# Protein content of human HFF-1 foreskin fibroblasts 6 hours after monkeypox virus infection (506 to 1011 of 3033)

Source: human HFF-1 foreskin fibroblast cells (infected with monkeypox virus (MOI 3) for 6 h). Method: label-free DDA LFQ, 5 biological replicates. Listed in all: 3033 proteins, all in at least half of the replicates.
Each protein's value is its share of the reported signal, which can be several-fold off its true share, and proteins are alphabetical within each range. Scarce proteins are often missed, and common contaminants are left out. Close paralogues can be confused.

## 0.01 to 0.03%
Alanine--tRNA ligase, cytoplasmic (AARS1)
Very long-chain specific acyl-CoA dehydrogenase, mitochondrial (ACADVL)
Acetyl-CoA acetyltransferase, mitochondrial (ACAT1)
Acetyl-CoA acetyltransferase, cytosolic (ACAT2)
Cytoplasmic aconitate hydratase (ACO1)
Aconitate hydratase, mitochondrial (ACO2)
Alcohol dehydrogenase class-3 (ADH5)
Adenosylhomocysteinase (AHCY)
Activator of 90 kDa heat shock protein ATPase homolog 1 (AHSA1)
Adenylate kinase isoenzyme 1 (AK1)
A-kinase anchor protein 12 (AKAP12)
Aldo-keto reductase family 1 member C1 (AKR1C1)
Aflatoxin B1 aldehyde reductase member 2 (AKR7A2)
CD166 antigen (ALCAM)
Delta-1-pyrroline-5-carboxylate synthase (ALDH18A1)
Alpha-aminoadipic semialdehyde dehydrogenase (ALDH7A1)
4-trimethylaminobutyraldehyde dehydrogenase (ALDH9A1)
Acidic leucine-rich nuclear phosphoprotein 32 family member A (ANP32A)
Acidic leucine-rich nuclear phosphoprotein 32 family member B (ANP32B)
Annexin A7 (ANXA7)
AP-2 complex subunit alpha-1 (AP2A1)
AP-2 complex subunit alpha-2 (AP2A2)
AP-2 complex subunit mu (AP2M1)
AP-3 complex subunit beta-1 (AP3B1)
Adipocyte plasma membrane-associated protein (APMAP)
Adenine phosphoribosyltransferase (APRT)
PRA1 family protein 3 (ARL6IP5)
ADP-ribosylation factor-like protein 8B (ARL8B)
LisH domain-containing protein ARMC9 (ARMC9)
Actin-related protein 2/3 complex subunit 4 (ARPC4)
Actin-related protein 2/3 complex subunit 5 (ARPC5)
Bifunctional purine biosynthesis protein ATIC (ATIC)
Copper transport protein ATOX1 (ATOX1)
Sodium/potassium-transporting ATPase subunit beta-3 (ATP1B3)
Sarcoplasmic/endoplasmic reticulum calcium ATPase 2 (ATP2A2)
Plasma membrane calcium-transporting ATPase 4 (ATP2B4)
ATP synthase peripheral stalk subunit b, mitochondrial (ATP5PB)
ATP synthase peripheral stalk subunit OSCP, mitochondrial (ATP5PO)
V-type proton ATPase subunit B, brain isoform (ATP6V1B2)
V-type proton ATPase subunit E 1 (ATP6V1E1)
Ataxin-2-like protein (ATXN2L)
BAG family molecular chaperone regulator 2 (BAG2)
BAG family molecular chaperone regulator 3 (BAG3)
Brain acid soluble protein 1 (BASP1)
B-cell receptor-associated protein 31 (BCAP31)
Bcl-2-associated transcription factor 1 (BCLAF1)
Biliverdin reductase A (BLVRA)
Flavin reductase (NADPH) (BLVRB)
Basigin (BSG)
Transcription factor BTF3 (BTF3)
Transcription factor BTF3 homolog 4 (BTF3L4)
Complement component 1 Q subcomponent-binding protein, mitochondrial (C1QBP)
Multifunctional protein CAD (CAD)
Calcium/calmodulin-dependent protein kinase type II subunit delta (CAMK2D)
Calpain-1 catalytic subunit (CAPN1)
Caprin-1 (CAPRIN1)
Calcium-regulated heat-stable protein 1 (CARHSP1)
Cysteine--tRNA ligase, cytoplasmic (CARS1)
Calpastatin (CAST)
Catalase (CAT)
Caveolin-2 (CAV2)
Carbonyl reductase [NADPH] 1 (CBR1)
Chromobox protein homolog 3 (CBX3)
PAT complex subunit CCDC47 (CCDC47)
T-complex protein 1 subunit eta (CCT7)
CD99 antigen (CD99)
Hsp90 co-chaperone Cdc37 (CDC37)
Cell migration-inducing and hyaluronan-binding protein (CEMIP)
Cofilin-2 (CFL2)
Charged multivesicular body protein 4b (CHMP4B)
Cold-inducible RNA-binding protein (CIRBP)
Clathrin light chain B (CLTB)
Cytosolic non-specific dipeptidase (CNDP2)
Calponin-1 (CNN1)
Protein canopy homolog 2 (CNPY2)
Collagen alpha-1(XII) chain (COL12A1)
Collagen alpha-1(XVIII) chain (COL18A1)
Procollagen galactosyltransferase 1 (COLGALT1)
Coatomer subunit beta' (COPB2)
COP9 signalosome complex subunit 2 (COPS2)
COP9 signalosome complex subunit 4 (COPS4)
Coronin-1B (CORO1B)
Cytochrome c oxidase subunit 4 isoform 1, mitochondrial (COX4I1)
Cytochrome c oxidase subunit 5A, mitochondrial (COX5A)
Serine/threonine-protein phosphatase CPPED1 (CPPED1)
Cartilage-associated protein (CRTAP)
Quinone oxidoreductase (CRYZ)
Chondroitin sulfate proteoglycan 4 (CSPG4)
Cysteine and glycine-rich protein 2 (CSRP2)
Catenin alpha-1 (CTNNA1)
Catenin beta-1 (CTNNB1)
Catenin delta-1 (CTNND1)
CTP synthase 1 (CTPS1)
Dipeptidyl peptidase 1 (CTSC)
Cullin-4A (CUL4A)
Cullin-4B (CUL4B)
Cytochrome b5 (CYB5A)
Cytochrome b5 type B (CYB5B)
Cytochrome c (CYCS)
Aspartate--tRNA ligase, cytoplasmic (DARS1)
DAZ-associated protein 1 (DAZAP1)
Drebrin-like protein (DBNL)
Dynactin subunit 1 (DCTN1)
DNA damage-binding protein 1 (DDB1)
D-dopachrome decarboxylase (DDT/DDTL)
Probable ATP-dependent RNA helicase DDX17 (DDX17)
Probable ATP-dependent RNA helicase DDX6 (DDX6)
Dihydrolipoyl dehydrogenase, mitochondrial (DLD)
Dihydrolipoyllysine-residue succinyltransferase component of 2-oxoglutarate dehydrogenase complex, mitochondrial (DLST)
DnaJ homolog subfamily A member 1 (DNAJA1)
DnaJ homolog subfamily B member 11 (DNAJB11)
DnaJ homolog subfamily C member 13 (DNAJC13)
DnaJ homolog subfamily C member 8 (DNAJC8)
Dynamin-1-like protein (DNM1L)
Dynamin-2 (DNM2)
Dipeptidyl peptidase 3 (DPP3)
Desmoplakin (DSP)
Cytoplasmic dynein 1 intermediate chain 2 (DYNC1I2)
Cytoplasmic dynein 1 light intermediate chain 1 (DYNC1LI1)
Cytoplasmic dynein 1 light intermediate chain 2 (DYNC1LI2)
Endothelin-converting enzyme 1 (ECE1)
Enoyl-CoA hydratase, mitochondrial (ECHS1)
Endothelial differentiation-related factor 1 (EDF1)
Eukaryotic translation elongation factor 1 epsilon-1 (EEF1E1)
EH domain-containing protein 1 (EHD1)
Eukaryotic translation initiation factor 1 (EIF1)
Eukaryotic translation initiation factor 2 subunit 2 (EIF2S2)
Eukaryotic translation initiation factor 3 subunit B (EIF3B)
Eukaryotic translation initiation factor 3 subunit D (EIF3D)
Eukaryotic translation initiation factor 3 subunit G (EIF3G)
Eukaryotic translation initiation factor 3 subunit H (EIF3H)
Eukaryotic translation initiation factor 3 subunit K (EIF3K)
Eukaryotic translation initiation factor 3 subunit L (EIF3L)
Eukaryotic translation initiation factor 3 subunit M (EIF3M)
Eukaryotic translation initiation factor 4B (EIF4B)
Eukaryotic translation initiation factor 4 gamma 1 (EIF4G1)
Eukaryotic translation initiation factor 4 gamma 2 (EIF4G2)
Eukaryotic translation initiation factor 4H (EIF4H)
Eukaryotic translation initiation factor 5 (EIF5)
Eukaryotic translation initiation factor 6 (EIF6)
ELAV-like protein 1 (ELAVL1)
Elongin-C (ELOC)
Protein enabled homolog (ENAH)
Endoglin (ENG)
Band 4.1-like protein 2 (EPB41L2)
Epoxide hydrolase 1 (EPHX1)
Endoplasmic reticulum-Golgi intermediate compartment protein 1 (ERGIC1)
Enhancer of rudimentary homolog (ERH)
Endoplasmic reticulum resident protein 29 (ERP29)
Eukaryotic peptide chain release factor subunit 1 (ETF1)
Persulfide dioxygenase ETHE1, mitochondrial (ETHE1)
Protein NOXP20 (FAM114A1)
Constitutive coactivator of PPAR-gamma-like protein 1 (FAM120A)
Phenylalanine--tRNA ligase alpha subunit (FARSA)
Phenylalanine--tRNA ligase beta subunit (FARSB)
rRNA 2'-O-methyltransferase fibrillarin (FBL)
Filamin-binding LIM protein 1 (FBLIM1)
Farnesyl pyrophosphate synthase (FDPS)
Fermitin family homolog 2 (FERMT2)
Fumarate hydratase, mitochondrial (FH)
Peptidyl-prolyl cis-trans isomerase FKBP3 (FKBP3)
Peptidyl-prolyl cis-trans isomerase FKBP4 (FKBP4)
Filamin-B (FLNB)
Protein FMC1 homolog (FMC1/LUC7L2)
Far upstream element-binding protein 1 (FUBP1)
Ras GTPase-activating protein-binding protein 2 (G3BP2)
Trifunctional purine biosynthetic protein adenosine-3 (GART)
Lysosomal acid glucosylceramidase (GBA1)
Guanylate-binding protein 1 (GBP1)
Stalled ribosome sensor GCN1 (GCN1)
Glutamine--fructose-6-phosphate aminotransferase [isomerizing] 1 (GFPT1)
Golgi apparatus protein 1 (GLG1)
Lactoylglutathione lyase (GLO1)
Glutaredoxin-1 (GLRX)
Glutamate dehydrogenase 1, mitochondrial (GLUD1)
GMP synthase [glutamine-hydrolyzing] (GMPS)
Guanine nucleotide-binding protein G(I)/G(S)/G(T) subunit beta-2 (GNB2)
Guanine nucleotide-binding protein G(I)/G(S)/G(O) subunit gamma-12 (GNG12)
N-acetylglucosamine-6-sulfatase (GNS)
Golgi integral membrane protein 4 (GOLIM4)
Golgi-associated PDZ and coiled-coil motif-containing protein (GOPC)
Aspartate aminotransferase, cytoplasmic (GOT1)
Probable glutathione peroxidase 8 (GPX8)
Gremlin-1 (GREM1)
Glyoxylate reductase/hydroxypyruvate reductase (GRHPR)
Progranulin (GRN)
Glutathione synthetase (GSS)
Glutathione S-transferase Mu 3 (GSTM3)
Histone H1.3 (H1-3)
Histidine--tRNA ligase, cytoplasmic (HARS1)
Hepatoma-derived growth factor (HDGF)
Probable E3 ubiquitin-protein ligase HERC4 (HERC4)
Beta-hexosaminidase subunit alpha (HEXA)
Hepatocyte growth factor-regulated tyrosine kinase substrate (HGS)
Hexokinase-1 (HK1)
HLA class I histocompatibility antigen, C alpha chain (HLA-C)
High mobility group protein B2 (HMGB2)
Heterogeneous nuclear ribonucleoprotein A/B (HNRNPAB)
Heterogeneous nuclear ribonucleoprotein D-like (HNRNPDL)
Heterogeneous nuclear ribonucleoprotein H3 (HNRNPH3)
Heterogeneous nuclear ribonucleoprotein U-like protein 1 (HNRNPUL1)
Heterogeneous nuclear ribonucleoprotein U-like protein 2 (HNRNPUL2)
Heterochromatin protein 1-binding protein 3 (HP1BP3)
Hypoxanthine-guanine phosphoribosyltransferase (HPRT1)
Very-long-chain 3-oxoacyl-CoA reductase (HSD17B12)
Peroxisomal multifunctional enzyme type 2 (HSD17B4)
Heat shock-related 70 kDa protein 2 (HSPA2)
Heat shock 70 kDa protein 4 (HSPA4)
Heat shock protein beta-6 (HSPB6)
10 kDa heat shock protein, mitochondrial (HSPE1)
Heat shock protein 105 kDa (HSPH1)
Isoleucine--tRNA ligase, cytoplasmic (IARS1)
Isocitrate dehydrogenase [NADP] cytoplasmic (IDH1)
Isocitrate dehydrogenase [NADP], mitochondrial (IDH2)
Interferon-induced transmembrane protein 3 (IFITM3)
Cation-independent mannose-6-phosphate receptor (IGF2R)
MICOS complex subunit MIC60 (IMMT)
Inosine-5'-monophosphate dehydrogenase 2 (IMPDH2)
INO80 complex subunit D (INO80D)
Integrin alpha-3 (ITGA3)
Integrin alpha-5 (ITGA5)
Integrin alpha-6 (ITGA6)
Inosine triphosphate pyrophosphatase (ITPA)
Tyrosine-protein kinase JAK1 (JAK1)
Jupiter microtubule associated homolog 1 (JPT1)
Lysine--tRNA ligase (KARS1)
ER lumen protein-retaining receptor 2 (KDELR2)
KH domain-containing, RNA-binding, signal transduction-associated protein 1 (KHDRBS1)
Far upstream element-binding protein 2 (KHSRP)
Kinesin light chain 1 (KLC1)
Importin subunit alpha-3 (KPNA4)
Keratin, type I cytoskeletal 18 (KRT18)
Kinectin (KTN1)
Endoribonuclease LACTB2 (LACTB2)
Laminin subunit gamma-1 (LAMC1)
Cytosol aminopeptidase (LAP3)
LIM and senescent cell antigen-like-containing domain protein 1 (LIMS1)
Lipase maturation factor 2 (LMF2)
Lamin-B1 (LMNB1)
Lipoma-preferred partner (LPP)
Prolow-density lipoprotein receptor-related protein 1 (LRP1)
Alpha-2-macroglobulin receptor-associated protein (LRPAP1)
Leucine-rich PPR motif-containing protein, mitochondrial (LRPPRC)
Leucine-rich repeat-containing protein 47 (LRRC47)
Leucine-rich repeat flightless-interacting protein 1 (LRRFIP1)
Leukotriene A-4 hydrolase (LTA4H)
Acyl-protein thioesterase 2 (LYPLA2)
Core histone macro-H2A.1 (MACROH2A1)
Protein mago nashi homolog 2 (MAGOHB)
Lysosomal alpha-mannosidase (MAN2B1)
Mesencephalic astrocyte-derived neurotrophic factor (MANF)
Microtubule-associated protein 1A (MAP1A)
Microtubule-associated protein 1B (MAP1B)
Microtubule-associated protein 1 light chain 3 beta (MAP1LC3B/MAP1LC3B2)
Dual specificity mitogen-activated protein kinase kinase 2 (MAP2K2)
Microtubule-associated protein RP/EB family member 1 (MAPRE1)
Methionine--tRNA ligase, cytoplasmic (MARS1)
S-adenosylmethionine synthase isoform type-2 (MAT2A)
Muscleblind-like protein 1 (MBNL1)
Multiple coagulation factor deficiency protein 2 (MCFD2)
Multiple epidermal growth factor-like domains protein 8 (MEGF8)
LRP chaperone MESD (MESD)
Monoglyceride lipase (MGLL)
Glutathione S-transferase 3, mitochondrial (MGST3)
Matrix metalloproteinase-14 (MMP14)
Mannosyl-oligosaccharide glucosidase (MOGS)
Myosin phosphatase Rho-interacting protein (MPRIP)
Cytochrome c oxidase subunit 2 (MT-CO2)
C-1-tetrahydrofolate synthase, cytoplasmic (MTHFD1)
Myeloid-derived growth factor (MYDGF)
Myosin light chain kinase, smooth muscle (MYLK)
Unconventional myosin-Ib (MYO1B)
Unconventional myosin-Id (MYO1D)
N-alpha-acetyltransferase 10 (NAA10)
N-acetyl-D-glucosamine kinase (NAGK)
N-acetylneuraminate-9-phosphate synthase (NANS)
Nucleosome assembly protein 1-like 1 (NAP1L1)
Nucleosome assembly protein 1-like 4 (NAP1L4)
Alpha-soluble NSF attachment protein (NAPA)
Asparagine--tRNA ligase, cytoplasmic (NARS1)
Nuclear autoantigenic sperm protein (NASP)
Protein NDRG1 (NDRG1)
NADH dehydrogenase [ubiquinone] iron-sulfur protein 3, mitochondrial (NDUFS3)
Nexilin (NEXN)
NPC intracellular cholesterol transporter 1 (NPC1)
NPC intracellular cholesterol transporter 2 (NPC2)
Puromycin-sensitive aminopeptidase (NPEPPS)
Nuclear protein localization protein 4 homolog (NPLOC4)
Neuroplastin (NPTN)
Sterol-4-alpha-carboxylate 3-dehydrogenase, decarboxylating (NSDHL)
Vesicle-fusing ATPase (NSF)
Nucleobindin-1 (NUCB1)
Nucleobindin-2 (NUCB2)
Nuclear migration protein nudC (NUDC)
2-oxoglutarate dehydrogenase complex component E1 (OGDH)
Obg-like ATPase 1 (OLA1)
Ubiquitin thioesterase OTUB1 (OTUB1)
Prolyl 3-hydroxylase 1 (P3H1)
Polyadenylate-binding protein 4 (PABPC4)
Platelet-activating factor acetylhydrolase IB subunit beta (PAFAH1B1)
Platelet-activating factor acetylhydrolase IB subunit alpha2 (PAFAH1B2)
Bifunctional phosphoribosylaminoimidazole carboxylase/phosphoribosylaminoimidazole succinocarboxamide synthetase (PAICS)
Serine/threonine-protein kinase PAK 2 (PAK2)
PALM2-AKAP2 fusion protein (PALM2AKAP2)
Alpha-parvin (PARVA)
Protein-L-isoaspartate(D-aspartate) O-methyltransferase (PCMT1)
Proliferating cell nuclear antigen (PCNA)
Programmed cell death protein 5 (PDCD5)
Programmed cell death 6-interacting protein (PDCD6IP)
Platelet-derived growth factor receptor beta (PDGFRB)
PDZ and LIM domain protein 4 (PDLIM4)
Pyridoxal kinase (PDXK)
Protein pelota homolog (PELO)
Xaa-Pro dipeptidase (PEPD)
ATP-dependent 6-phosphofructokinase, liver type (PFKL)
ATP-dependent 6-phosphofructokinase, platelet type (PFKP)
6-phosphogluconolactonase (PGLS)
Phosphoacetylglucosamine mutase (PGM3)
14 kDa phosphohistidine phosphatase (PHPT1)
Phosphatidylinositol-binding clathrin assembly protein (PICALM)
Presequence protease, mitochondrial (PITRM1)
Procollagen-lysine,2-oxoglutarate 5-dioxygenase 2 (PLOD2)
Multifunctional procollagen lysine hydroxylase and glycosyltransferase LH3 (PLOD3)
Serum paraoxonase/arylesterase 2 (PON2)
NADPH--cytochrome P450 reductase (POR)
Serine/threonine-protein phosphatase PP1-beta catalytic subunit (PPP1CB)
Protein phosphatase 1 regulatory subunit 12A (PPP1R12A)
Serine/threonine-protein phosphatase 2A catalytic subunit beta isoform (PPP2CB)
Lysosomal Pro-X carboxypeptidase (PRCP)
cAMP-dependent protein kinase catalytic subunit beta (PRKACB)
cAMP-dependent protein kinase type I-alpha regulatory subunit (PRKAR1A)
DNA-dependent protein kinase catalytic subunit (PRKDC)
Pre-mRNA-processing factor 19 (PRPF19)
Ribose-phosphate pyrophosphokinase 1 (PRPS1)
Protein PRRC1 (PRRC1)
Phosphoserine aminotransferase (PSAT1)
PC4 and SFRS1-interacting protein (PSIP1)
Proteasome subunit alpha type-2 (PSMA2)
Proteasome subunit alpha type-3 (PSMA3)
Proteasome subunit alpha type-4 (PSMA4)
Proteasome subunit beta type-2 (PSMB2)
Proteasome subunit beta type-3 (PSMB3)
Proteasome subunit beta type-4 (PSMB4)
Proteasome subunit beta type-5 (PSMB5)
Proteasome subunit beta type-6 (PSMB6)
Proteasome subunit beta type-7 (PSMB7)
26S proteasome regulatory subunit 7 (PSMC2)
26S proteasome regulatory subunit 6A (PSMC3)
26S proteasome regulatory subunit 8 (PSMC5)
26S proteasome non-ATPase regulatory subunit 1 (PSMD1)
26S proteasome non-ATPase regulatory subunit 11 (PSMD11)
26S proteasome non-ATPase regulatory subunit 14 (PSMD14)
26S proteasome non-ATPase regulatory subunit 3 (PSMD3)
26S proteasome non-ATPase regulatory subunit 5 (PSMD5)
26S proteasome non-ATPase regulatory subunit 6 (PSMD6)
26S proteasome non-ATPase regulatory subunit 7 (PSMD7)
26S proteasome non-ATPase regulatory subunit 8 (PSMD8)
26S proteasome non-ATPase regulatory subunit 9 (PSMD9)
Proteasome activator complex subunit 1 (PSME1)
Proteasome activator complex subunit 3 (PSME3)
Paraspeckle component 1 (PSPC1)
Prostaglandin G/H synthase 1 (PTGS1)
Prostaglandin G/H synthase 2 (PTGS2)
Parathymosin (PTMS)
Tyrosine-protein phosphatase non-receptor type 11 (PTPN11)
Putative peptidyl-tRNA hydrolase PTRHD1 (PTRHD1)
Paxillin (PXN)
Glycogen phosphorylase, brain form (PYGB)
Glutamine--tRNA ligase (QARS1)
Ras-related protein Rab-14 (RAB14)
Ras-related protein Rab-1B (RAB1B)
Ras-related protein Rab-2A (RAB2A)
Ras-related protein Rab-5C (RAB5C)
Ras-related protein Rab-6A (RAB6A)
UV excision repair protein RAD23 homolog B (RAD23B)
RNA-binding protein Raly (RALY)
Ran-specific GTPase-activating protein (RANBP1)
Ran GTPase-activating protein 1 (RANGAP1)
Histone-binding protein RBBP4 (RBBP4)
Histone-binding protein RBBP7 (RBBP7)
Retinoblastoma-like protein 1 (RBL1)
RNA-binding protein 14 (RBM14)
RNA-binding protein 8A (RBM8A)
Protein RER1 (RER1)
Aminopeptidase B (RNPEP)
Rho-associated protein kinase 1 (ROCK1)
Large ribosomal subunit protein eL24 (RPL24)
Large ribosomal subunit protein eL30 (RPL30)
Large ribosomal subunit protein eL34 (RPL34)
Large ribosomal subunit protein eL33 (RPL35A)
Large ribosomal subunit protein eL36 (RPL36)
Large ribosomal subunit protein eL43 (RPL37A)
Small ribosomal subunit protein uS19 (RPS15)
Small ribosomal subunit protein eS21 (RPS21)
Small ribosomal subunit protein uS12 (RPS23)
Small ribosomal subunit protein eS24 (RPS24)
Small ribosomal subunit protein eS6 (RPS6)
Ribosomal protein S6 kinase alpha-3 (RPS6KA3)
Ras-related GTP-binding protein B (RRAGB)
Reticulon-3 (RTN3)
RuvB-like 1 (RUVBL1)
RuvB-like 2 (RUVBL2)
Protein S100-A13 (S100A13)
Serine--tRNA ligase, cytoplasmic (SARS1)
Ribosome maturation protein SBDS (SBDS)
Sec1 family domain-containing protein 1 (SCFD1)
Secernin-1 (SCRN1)
Succinate dehydrogenase [ubiquinone] flavoprotein subunit, mitochondrial (SDHA)
Protein transport protein Sec24D (SEC24D)
Protein transport protein Sec61 subunit alpha isoform 1 (SEC61A1)
Protein transport protein Sec61 subunit beta (SEC61B)
Serpin B6 (SERPINB6)
Plasminogen activator inhibitor 1 (SERPINE1)
Glia-derived nexin (SERPINE2)
Splicing factor 3B subunit 1 (SF3B1)
Adapter SH3BGRL (SH3BGRL)
Serine hydroxymethyltransferase, mitochondrial (SHMT2)
Monocarboxylate transporter 4 (SLC16A3)
Neutral amino acid transporter B(0) (SLC1A5)
Mitochondrial adenyl nucleotide antiporter SLC25A24 (SLC25A24)
ADP/ATP translocase 2 (SLC25A5)
Sodium-coupled neutral amino acid symporter 2 (SLC38A2)
U5 small nuclear ribonucleoprotein 200 kDa helicase (SNRNP200)
U1 small nuclear ribonucleoprotein 70 kDa (SNRNP70)
Small nuclear ribonucleoprotein-associated proteins B and B' (SNRPB/SNRPN)
Small nuclear ribonucleoprotein Sm D2 (SNRPD2)
Small nuclear ribonucleoprotein Sm D3 (SNRPD3)
Sorting nexin-12 (SNX12)
Sorting nexin-3 (SNX3)
Sorting nexin-9 (SNX9)
SPARC (SPARC)
Spermidine synthase (SRM)
Signal recognition particle 14 kDa protein (SRP14)
Signal recognition particle subunit SRP68 (SRP68)
Signal recognition particle receptor subunit alpha (SRPRA)
Serine/arginine-rich splicing factor 2 (SRSF2)
Serine/arginine-rich splicing factor 3 (SRSF3)
Serine/arginine-rich splicing factor 6 (SRSF6)
Serine/arginine-rich splicing factor 7 (SRSF7)
Single-stranded DNA-binding protein, mitochondrial (SSBP1)
Translocon-associated protein subunit alpha (SSR1)
Translocon-associated protein subunit delta (SSR4)
FACT complex subunit SSRP1 (SSRP1)
Hsc70-interacting protein (ST13/ST13P4/ST13P5)
Signal transducer and activator of transcription 1-alpha/beta (STAT1)
Stathmin (STMN1)
Stathmin-2 (STMN2)
Stomatin (STOM)
Serine-threonine kinase receptor-associated protein (STRAP)
Dolichyl-diphosphooligosaccharide--protein glycosyltransferase subunit STT3A (STT3A)
Small ubiquitin-related modifier 2 (SUMO2/SUMO4)
SUN domain-containing protein 2 (SUN2)
Surfeit locus protein 4 (SURF4)
Heterogeneous nuclear ribonucleoprotein Q (SYNCRIP)
TAR DNA-binding protein 43 (TARDBP)
Threonine--tRNA ligase 1, cytoplasmic (TARS1)
Tubulin-specific chaperone A (TBCA)
Tubulin-folding cofactor B (TBCB)
Testin (TES)
Protein TFG (TFG)
Transferrin receptor protein 1 (TFRC)
Thyroid hormone receptor-associated protein 3 (THRAP3)
TIR domain-containing adapter molecule 2 (TICAM2/TMED7)
Triokinase/FMN cyclase (TKFC)
Transmembrane emp24 domain-containing protein 2 (TMED2)
Transmembrane emp24 domain-containing protein 5 (TMED5)
Mechanosensitive cation channel TMEM63A (TMEM63A)
Tropomodulin-3 (TMOD3)
Thymosin beta-10 (TMSB10)
Protein disulfide-isomerase TMX3 (TMX3)
Transportin-1 (TNPO1)
Trophoblast glycoprotein (TPBG)
Tumor protein D54 (TPD52L2)
Tripeptidyl-peptidase 1 (TPP1)
Transformer-2 protein homolog beta (TRA2B)
Transcription intermediary factor 1-beta (TRIM28)
TRIO and F-actin-binding protein (TRIOBP)
Thyroid receptor-interacting protein 6 (TRIP6)
Translin (TSN)
Translocator protein (TSPO)
Twinfilin-2 (TWF2)
Thioredoxin domain-containing protein 12 (TXNDC12)
Splicing factor U2AF 65 kDa subunit (U2AF2)
Uveal autoantigen with coiled-coil domains and ankyrin repeats (UACA)
UDP-N-acetylhexosamine pyrophosphorylase (UAP1)
Ubiquitin-like modifier-activating enzyme 6 (UBA6)
Ubiquitin-associated protein 2-like (UBAP2L)
Ubiquitin-conjugating enzyme E2 D3 (UBE2D3/UBE2D2)
Ubiquitin-conjugating enzyme E2 N (UBE2N)
Ubiquitin-conjugating enzyme E2 variant 1 (UBE2V1)
UDP-glucose:glycoprotein glucosyltransferase 1 (UGGT1)
Cytochrome b-c1 complex subunit 1, mitochondrial (UQCRC1)
Cytochrome b-c1 complex subunit 2, mitochondrial (UQCRC2)
Cytochrome b-c1 complex subunit 6, mitochondrial (UQCRH)
Uroporphyrinogen decarboxylase (UROD)
General vesicular transport factor p115 (USO1)
Ubiquitin carboxyl-terminal hydrolase 14 (USP14)
Ubiquitin carboxyl-terminal hydrolase 5 (USP5)
Valine--tRNA ligase (VARS1)
Prefoldin subunit 3 (VBP1)
Non-selective voltage-gated ion channel VDAC2 (VDAC2)
Vacuolar protein sorting-associated protein 28 homolog (VPS28)
Vacuolar protein sorting-associated protein 29 (VPS29)
pre-mRNA 3' end processing protein WDR33 (WDR33)
Exportin-1 (XPO1)
Tyrosine--tRNA ligase, cytoplasmic (YARS1)